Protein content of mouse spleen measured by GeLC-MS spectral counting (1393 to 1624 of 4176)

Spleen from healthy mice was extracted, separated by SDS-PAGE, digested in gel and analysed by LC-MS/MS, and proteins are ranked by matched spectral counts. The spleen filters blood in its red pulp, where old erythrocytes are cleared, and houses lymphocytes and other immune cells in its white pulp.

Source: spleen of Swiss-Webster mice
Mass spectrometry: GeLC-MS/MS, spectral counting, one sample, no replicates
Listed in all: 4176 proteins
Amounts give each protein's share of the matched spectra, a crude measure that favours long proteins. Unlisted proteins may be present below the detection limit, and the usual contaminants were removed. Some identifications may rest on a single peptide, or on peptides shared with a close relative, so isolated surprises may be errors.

Lrrk2 Leucine-rich repeat serine/threonine-protein kinase 2 [Q5S006] — 0.018%
Cpne3 Copine-3 [Q8BT60] — 0.018%
Serpinb6b Serine (Or cysteine) peptidase inhibitor, clade B, member 6b, isoform CRA_a [IPI00116247] — 0.018%
Ipo4 Importin-4 [Q8VI75] — 0.018%
Cops6 COP9 signalosome complex subunit 6 [O88545] — 0.018%
Tpm3 Tropomyosin alpha-3 chain [P21107] — 0.018%
Dnajc2 DnaJ homolog subfamily C member 2 [P54103] — 0.018%
Plekho2 Pleckstrin homology domain-containing family O member 2 [Q8K124] — 0.018%
Wdr61 WD repeat-containing protein 61 [IPI00112320] — 0.018%
Raly RNA-binding protein Raly [Q64012] — 0.018%
Aak1 AP2-associated protein kinase 1 [Q3UHJ0] — 0.018%
Hsd17b12 Very-long-chain 3-oxoacyl-CoA reductase [O70503] — 0.018%
Ddx46 Probable ATP-dependent RNA helicase DDX46 [Q569Z5] — 0.018%
Casp8 Caspase-8 [O89110] — 0.018%
Dhx36 ATP-dependent DNA/RNA helicase DHX36 [Q8VHK9] — 0.018%
Mtpn Myotrophin [P62774] — 0.018%
Ada Adenosine deaminase [P03958] — 0.018%
Was Actin nucleation-promoting factor WAS [P70315] — 0.018%
Aldh16a1 Aldehyde dehydrogenase family 16 member A1 [Q571I9] — 0.018%
Fam62b Extended synaptotagmin-2 [IPI00266942] — 0.018%
1810074P20Rik UPF0555 protein KIAA0776 [IPI00317684] — 0.018%
Map4k1 Mitogen-activated protein kinase kinase kinase kinase 1 [P70218] — 0.018%
Ndufv2 NADH dehydrogenase [ubiquinone] flavoprotein 2, mitochondrial [Q9D6J6] — 0.018%
Psat1 Phosphoserine aminotransferase [Q99K85] — 0.018%
Nit2 Omega-amidase NIT2 [Q9JHW2] — 0.018%
Znfx1 NFX1-type zinc finger-containing protein 1 [Q8R151] — 0.018%
Purb Transcriptional regulator protein Pur-beta [O35295] — 0.018%
Atp2b1 Plasma membrane calcium-transporting ATPase 1 [G5E829] — 0.018%
LOC100048807 Platelet glycoprotein Ib alpha chain [IPI00136164] — 0.018%
Gm9769 Prostaglandin E synthase 3 [IPI00127989] — 0.018%
Synj1 Synaptojanin-1 [Q8CHC4] — 0.018%
Krt19 Keratin, type I cytoskeletal 19 [P19001] — 0.018%
Sept11 Septin-11 [IPI00420385] — 0.018%
Psap Prosaposin [Q61207] — 0.018%
Irgm1 Immunity-related GTPase family M protein 1 [Q60766] — 0.018%
Ykt6 Synaptobrevin homolog YKT6 [Q9CQW1] — 0.018%
Arrb1 Beta-arrestin-1 [Q8BWG8] — 0.018%
Ncf1 Neutrophil cytosol factor 1 [Q09014] — 0.017%
Gm9781 Eukaryotic translation initiation factor 3 subunit J [IPI00471443] — 0.017%
Adam10 Disintegrin and metalloproteinase domain-containing protein 10 [O35598] — 0.017%
Gm9385 similar to ribosomal protein L24 [IPI00134202] — 0.017%
Gm6563 Nuclear protein Hcc-1 [IPI00133801] — 0.017%
Ptprcap Protein tyrosine phosphatase receptor type C-associated protein [Q64697] — 0.017%
Mrpl13 Large ribosomal subunit protein uL13m [Q9D1P0] — 0.017%
Ddx3x ATP-dependent RNA helicase DDX3X [Q62167] — 0.017%
Atr Serine/threonine-protein kinase ATR [Q9JKK8] — 0.017%
Upf2 Regulator of nonsense transcripts 2 [A2AT37] — 0.017%
Igh-5 Ig delta chain C region secreted form [IPI00109960] — 0.017%
Vps4b Vacuolar protein sorting-associated protein 4B [P46467] — 0.017%
Asf1a Histone chaperone ASF1A [Q9CQE6] — 0.017%
Card11 Caspase recruitment domain-containing protein 11 [Q8CIS0] — 0.017%
Aarsd1 Alanyl-tRNA editing protein Aarsd1 [Q3THG9] — 0.017%
2010001M09Rik Proapoptotic caspase adapter protein [IPI00111536] — 0.017%
Usp8 Ubiquitin carboxyl-terminal hydrolase 8 [Q80U87] — 0.017%
Sec14l2 SEC14-like protein 2 [Q99J08] — 0.017%
Uros Uroporphyrinogen-III synthase [P51163] — 0.017%
Add3 Gamma-adducin [Q9QYB5] — 0.017%
Cdc42bpb Serine/threonine-protein kinase MRCK beta [Q7TT50] — 0.017%
Lmna Prelamin-A/C [P48678] — 0.017%
Mon2 Protein MON2 homolog [Q80TL7] — 0.017%
Itga6 Integrin alpha-6 [Q61739] — 0.017%
Ptpn23 Tyrosine-protein phosphatase non-receptor type 23 [Q6PB44] — 0.017%
Crip2 Cysteine-rich protein 2 [Q9DCT8] — 0.017%
Acss2 Acetyl-coenzyme A synthetase, cytoplasmic [Q9QXG4] — 0.017%
Gfm1 Elongation factor G, mitochondrial [Q8K0D5] — 0.017%
Icam1 Intercellular adhesion molecule 1 [P13597] — 0.017%
IPI00108454 29 kDa protein — 0.017%
Ncf4 Neutrophil cytosol factor 4 [P97369] — 0.017%
Mkln1 Muskelin [O89050] — 0.017%
Med12 Mediator of RNA polymerase II transcription subunit 12 [A2AGH6] — 0.017%
Rpl13a Large ribosomal subunit protein uL13 [P19253] — 0.017%
Ercc6l DNA excision repair protein ERCC-6-like [Q8BHK9] — 0.017%
Spn Leukosialin [P15702] — 0.017%
Cds2 Phosphatidate cytidylyltransferase 2 [Q99L43] — 0.017%
Uba3 NEDD8-activating enzyme E1 catalytic subunit [Q8C878] — 0.017%
Rassf2 Ras association domain-containing protein 2 [Q8BMS9] — 0.017%
2400001E08Rik UPF0404 protein C11orf59 homolog [IPI00315187] — 0.017%
Cab39 Calcium-binding protein 39 [Q06138] — 0.017%
Gmppb Mannose-1-phosphate guanylyltransferase catalytic subunit beta [Q8BTZ7] — 0.017%
Ctss Cathepsin S [O70370] — 0.017%
Tor1aip1 Torsin-1A-interacting protein 1 [Q921T2] — 0.017%
Aldh1a7 Aldehyde dehydrogenase, cytosolic 1 [O35945] — 0.017%
Hmgcs2 Hydroxymethylglutaryl-CoA synthase, mitochondrial [P54869] — 0.017%
Gbp1 Guanylate-binding protein 1 [Q01514] — 0.017%
Dennd4b DENN domain-containing protein 4B [Q3U1Y4] — 0.017%
Dera Deoxyribose-phosphate aldolase [Q91YP3] — 0.017%
Arl1 ADP-ribosylation factor-like protein 1 [P61211] — 0.017%
Golga4 Golgin subfamily A member 4 [Q91VW5] — 0.017%
Rfc2 Replication factor C subunit 2 [Q9WUK4] — 0.017%
Atg7 Ubiquitin-like modifier-activating enzyme ATG7 [Q9D906] — 0.017%
Dlat Dihydrolipoyllysine-residue acetyltransferase component of pyruvate dehydrogenase complex, mitochondrial [Q8BMF4] — 0.017%
Acbd3 Golgi resident protein GCP60 [Q8BMP6] — 0.017%
Ndufs3 NADH dehydrogenase [ubiquinone] iron-sulfur protein 3, mitochondrial [Q9DCT2] — 0.017%
Sipa1 Signal-induced proliferation-associated protein 1 [P46062] — 0.017%
Ptgs1 Prostaglandin G/H synthase 1 [P22437] — 0.017%
Dbt Lipoamide acyltransferase component of branched-chain alpha-keto acid dehydrogenase complex, mitochondrial [P53395] — 0.017%
Ctsc Dipeptidyl peptidase 1 [P97821] — 0.017%
Txndc5 Thioredoxin domain-containing protein 5 [Q91W90] — 0.017%
Aldh1l1 Cytosolic 10-formyltetrahydrofolate dehydrogenase [Q8R0Y6] — 0.017%
Rad23b UV excision repair protein RAD23 homolog B [P54728] — 0.017%
Myo6 Unconventional myosin-VI [Q64331] — 0.017%
1110007A13Rik UPF0557 protein C10orf119 homolog [IPI00153724] — 0.017%
Bpgm Bisphosphoglycerate mutase [P15327] — 0.016%
Eif2a Eukaryotic translation initiation factor 2A [Q8BJW6] — 0.016%
5730469M10Rik Uncharacterized protein C10orf58 homolog [IPI00187272] — 0.016%
Hexb Beta-hexosaminidase subunit beta [P20060] — 0.016%
Sqrdl Sulfide:quinone oxidoreductase, mitochondrial [IPI00313998] — 0.016%
Mta2 Metastasis-associated protein MTA2 [Q9R190] — 0.016%
Psmb10 Proteasome subunit beta type-10 [O35955] — 0.016%
Atp6v1c1 V-type proton ATPase subunit C 1 [Q9Z1G3] — 0.016%
LOC100045958 Transcriptional activator protein Pur-alpha [IPI00118447] — 0.016%
Prkaa1 5'-AMP-activated protein kinase catalytic subunit alpha-1 [Q5EG47] — 0.016%
Agps Alkyldihydroxyacetonephosphate synthase, peroxisomal [Q8C0I1] — 0.016%
Scrib Protein scribble homolog [Q80U72] — 0.016%
Elavl1 ELAV-like protein 1 [P70372] — 0.016%
Ociad1 OCIA domain-containing protein 1 [Q9CRD0] — 0.016%
Ctsh Pro-cathepsin H [P49935] — 0.016%
Acsl5 Long-chain-fatty-acid--CoA ligase 5 [Q8JZR0] — 0.016%
Gbp3 Guanylate-binding protein 3 [Q61107] — 0.016%
Wapal Wings apart-like protein homolog [IPI00420597] — 0.016%
Itsn1 Intersectin-1 [Q9Z0R4] — 0.016%
Atp6v1h V-type proton ATPase subunit H [Q8BVE3] — 0.016%
Pdxdc1 Pyridoxal-dependent decarboxylase domain-containing protein 1 [Q99K01] — 0.016%
Cdk2 Cyclin-dependent kinase 2 [P97377] — 0.016%
Fanci Fanconi anemia group I protein homolog [Q8K368] — 0.016%
Snrpa1 U2 small nuclear ribonucleoprotein A' [P57784] — 0.016%
Gm4923 similar to ribosomal protein L27a-like [IPI00114472] — 0.016%
Nudt5 ADP-sugar pyrophosphatase [Q9JKX6] — 0.016%
Mms19 MMS19 nucleotide excision repair protein homolog [Q9D071] — 0.016%
Cox4i1 Cytochrome c oxidase subunit 4 isoform 1, mitochondrial [P19783] — 0.016%
Ciao1 Probable cytosolic iron-sulfur protein assembly protein CIAO1 [Q99KN2] — 0.016%
Arhgap30 Rho GTPase-activating protein 30 [Q640N3] — 0.016%
Grhpr Glyoxylate reductase/hydroxypyruvate reductase [Q91Z53] — 0.016%
Lpxn Leupaxin [Q99N69] — 0.016%
Sord Sorbitol dehydrogenase [Q64442] — 0.016%
Hibch 3-hydroxyisobutyryl-CoA hydrolase, mitochondrial [Q8QZS1] — 0.016%
Apool MICOS complex subunit Mic27 [Q78IK4] — 0.016%
Fscn1 Fascin [Q61553] — 0.016%
Fdxr NADPH:adrenodoxin oxidoreductase, mitochondrial [Q61578] — 0.016%
Rab5b Ras-related protein Rab-5B [P61021] — 0.016%
Ndufb9 NADH dehydrogenase [ubiquinone] 1 beta subcomplex subunit 9 [Q9CQJ8] — 0.016%
Dock7 Dedicator of cytokinesis protein 7 [Q8R1A4] — 0.016%
Rap2b Ras-related protein Rap-2b [P61226] — 0.016%
Gga1 ADP-ribosylation factor-binding protein GGA1 [Q8R0H9] — 0.016%
Gcc2 GRIP and coiled-coil domain-containing protein 2 [Q8CHG3] — 0.016%
Ngp Neutrophilic granule protein [O08692] — 0.016%
Palld Palladin [Q9ET54] — 0.016%
Mobkl1a Mps one binder kinase activator-like 1A [IPI00223454] — 0.016%
Hagh Hydroxyacylglutathione hydrolase, mitochondrial [Q99KB8] — 0.016%
Tyms Thymidylate synthase [P07607] — 0.016%
Tubg2 Tubulin gamma-2 chain [Q8VCK3] — 0.016%
Rbmx RNA-binding motif protein, X chromosome [Q9WV02] — 0.016%
Stag2 Cohesin subunit SA-2 [O35638] — 0.016%
Nudcd3 NudC domain-containing protein 3 [Q8R1N4] — 0.016%
Adprh ADP-ribosylhydrolase ARH1 [P54923] — 0.016%
Sec63 Translocation protein SEC63 homolog [Q8VHE0] — 0.016%
BC057079 Uncharacterized protein KIAA1797 [IPI00420906] — 0.016%
Gigyf2 GRB10-interacting GYF protein 2 [Q6Y7W8] — 0.016%
Srrt Serrate RNA effector molecule homolog [Q99MR6] — 0.016%
Erlin2 Erlin-2 [Q8BFZ9] — 0.016%
Tns3 Tensin-3 [Q5SSZ5] — 0.016%
Cnpy2 Protein canopy homolog 2 [Q9QXT0] — 0.016%
Atxn10 Ataxin-10 [P28658] — 0.016%
Ppat Amidophosphoribosyltransferase [Q8CIH9] — 0.016%
Ncstn Nicastrin [P57716] — 0.016%
Pepd Xaa-Pro dipeptidase [Q11136] — 0.016%
Prim2 DNA primase large subunit [P33610] — 0.016%
Dip2b Disco-interacting protein 2 homolog B [Q3UH60] — 0.016%
Rpl19 Large ribosomal subunit protein eL19 [P84099] — 0.016%
Stoml2 Stomatin-like protein 2, mitochondrial [Q99JB2] — 0.016%
Appl1 DCC-interacting protein 13-alpha [Q8K3H0] — 0.016%
Pkn1 Serine/threonine-protein kinase N1 [P70268] — 0.016%
Atp6v0d1 V-type proton ATPase subunit d 1 [P51863] — 0.016%
Csda DNA-binding protein A [IPI00330591] — 0.016%
Nmt1 Glycylpeptide N-tetradecanoyltransferase 1 [O70310] — 0.016%
Efhd2 EF-hand domain-containing protein D2 [Q9D8Y0] — 0.016%
Asph Aspartyl/asparaginyl beta-hydroxylase [Q8BSY0] — 0.016%
Ctdp1 RNA polymerase II subunit A C-terminal domain phosphatase [Q7TSG2] — 0.016%
Kdm1 Lysine-specific histone demethylase 1 [IPI00453837] — 0.016%
Rpl15 Large ribosomal subunit protein eL15 [Q9CZM2] — 0.016%
Ublcp1 Ubiquitin-like domain-containing CTD phosphatase 1 [Q8BGR9] — 0.016%
IPI00113617 23 kDa protein — 0.015%
Pnpo Pyridoxine-5'-phosphate oxidase [Q91XF0] — 0.015%
Rps19 Small ribosomal subunit protein eS19 [Q9CZX8] — 0.015%
Gorasp2 Golgi reassembly-stacking protein 2 [Q99JX3] — 0.015%
Dph5 Diphthine methyl ester synthase [Q9CWQ0] — 0.015%
Rpe Ribulose-phosphate 3-epimerase [Q8VEE0] — 0.015%
Scyl1 N-terminal kinase-like protein [Q9EQC5] — 0.015%
Ndrg1 Protein NDRG1 [Q62433] — 0.015%
Cc2d1b Coiled-coil and C2 domain-containing protein 1B [Q8BRN9] — 0.015%
Gnai3 Guanine nucleotide-binding protein G(i) subunit alpha-3 [Q9DC51] — 0.015%
Pddc1 Parkinson disease 7 domain-containing protein 1 [IPI00224733] — 0.015%
Pycr2 Pyrroline-5-carboxylate reductase 2 [Q922Q4] — 0.015%
Mapk3 Mitogen-activated protein kinase 3 [Q63844] — 0.015%
Acacb Acetyl-CoA carboxylase 2 [E9Q4Z2] — 0.015%
Ppp3cb Serine/threonine-protein phosphatase 2B catalytic subunit beta isoform [P48453] — 0.015%
Pdxk Pyridoxal kinase [Q8K183] — 0.015%
2310035C23Rik LisH domain and HEAT repeat-containing protein KIAA1468 [IPI00228693] — 0.015%
Ppp4c Serine/threonine-protein phosphatase 4 catalytic subunit [P97470] — 0.015%
Stim1 Stromal interaction molecule 1 [P70302] — 0.015%
Epb4.1l3 Band 4.1-like protein 3 [IPI00125501] — 0.015%
Vps18 Vacuolar protein sorting-associated protein 18 homolog [Q8R307] — 0.015%
Gda Guanine deaminase [Q9R111] — 0.015%
Nt5c 5'(3')-deoxyribonucleotidase, cytosolic type [Q9JM14] — 0.015%
Rfc3 Replication factor C subunit 3 [Q8R323] — 0.015%
Ppt1 Palmitoyl-protein thioesterase 1 [O88531] — 0.015%
Cd37 Leukocyte antigen CD37 [Q61470] — 0.015%
Wasf2 Actin-binding protein WASF2 [Q8BH43] — 0.015%
Endod1 Endonuclease domain-containing 1 protein [Q8C522] — 0.015%
Smarca5 SWI/SNF-related matrix-associated actin-dependent regulator of chromatin subfamily A member 5 [Q91ZW3] — 0.015%
Dnajc7 DnaJ homolog subfamily C member 7 [Q9QYI3] — 0.015%
Ehd2 EH domain-containing protein 2 [Q8BH64] — 0.015%
Scarb2 Lysosome membrane protein 2 [O35114] — 0.015%
Tmem14c Transmembrane protein 14C [Q9CQN6] — 0.015%
Ufc1 Ubiquitin-fold modifier-conjugating enzyme 1 [Q9CR09] — 0.015%
Acads Short-chain specific acyl-CoA dehydrogenase, mitochondrial [Q07417] — 0.015%
Echs1 Enoyl-CoA hydratase, mitochondrial [Q8BH95] — 0.015%
Ube2m NEDD8-conjugating enzyme Ubc12 [P61082] — 0.015%
Elmo2 Engulfment and cell motility protein 2 [Q8BHL5] — 0.015%
Snx9 Sorting nexin-9 [Q91VH2] — 0.015%
Snap29 Synaptosomal-associated protein 29 [Q9ERB0] — 0.015%
Fnta Protein farnesyltransferase/geranylgeranyltransferase type-1 subunit alpha [Q61239] — 0.015%
Tmcc2 Transmembrane and coiled-coil domains protein 2 [Q80W04] — 0.015%
Vps11 Vacuolar protein sorting-associated protein 11 homolog [Q91W86] — 0.015%
Vdac3 Non-selective voltage-gated ion channel VDAC3 [Q60931] — 0.015%
Rnf213 E3 ubiquitin-protein ligase RNF213 [E9Q555] — 0.015%
Tmx3 Protein disulfide-isomerase TMX3 [Q8BXZ1] — 0.015%
Helb DNA helicase B [Q6NVF4] — 0.015%
Ppwd1 Peptidylprolyl isomerase domain and WD repeat-containing protein 1 [Q8CEC6] — 0.015%
Dock1 Dedicator of cytokinesis protein 1 [Q8BUR4] — 0.015%
Butr1 Putative uncharacterized protein [IPI00224036] — 0.015%
Atp6v1e1 V-type proton ATPase subunit E 1 [P50518] — 0.015%